# Mbd2, Methyl-CpG binding domain protein 2, Rattus norvegicus [D4A986]

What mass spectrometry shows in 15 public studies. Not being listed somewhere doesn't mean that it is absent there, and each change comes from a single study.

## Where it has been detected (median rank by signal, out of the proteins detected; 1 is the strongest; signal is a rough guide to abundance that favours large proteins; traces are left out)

- atrial cardiomyocytes | rank 530 of 4400 (1 study)
- INS-1 cells | rank 1600 of 5000 (1 study)
- INS-1E cells | rank 2900 of 10000 (1 study)
- spinal cord | rank 3200 of 7100 (1 study)
- lung | rank 3400 of 7600 (2 studies, 2900 to 3900)
- bone marrow mesenchymal stromal cells | rank 3400 of 7300 (1 study)
- glomerulus | rank 3200 of 6200 (1 study)
- kidney | rank 3600 of 7600 (2 studies, 2900 to 4300)
- submandibular gland | rank 2900 of 4700 (1 study)
- heart | rank 3700 of 6500 (2 studies, 3100 to 4300)
- kidney tubules | rank 3900 of 5900 (1 study)
- neurointermediate lobe of pituitary | rank 4400 of 7300 (2 studies, 4100 to 4700)

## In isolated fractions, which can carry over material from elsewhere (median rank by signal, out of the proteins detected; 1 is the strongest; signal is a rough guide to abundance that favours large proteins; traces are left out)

- INS-1E cells, nucleus | rank 1000 of 9300 (1 study)
- INS-1E cells, membranes | rank 1900 of 9300 (1 study)

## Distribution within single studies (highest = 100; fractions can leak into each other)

- fractions of INS-1E cells: nucleus 100, membranes 29, whole 16, cytoplasm 1

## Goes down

- morphine (10 mg/kg daily, 10 days) vs saline control — liver microsomal fraction of adult male Wistar rats — 1.6× (n=3)

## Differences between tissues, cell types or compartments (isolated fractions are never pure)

- cytoplasm vs total lysate — Rattus norvegicus INS-1E cells — 15× lower (n=3)
- nucleus vs total lysate — Rattus norvegicus INS-1E cells — 5.6× higher (n=3)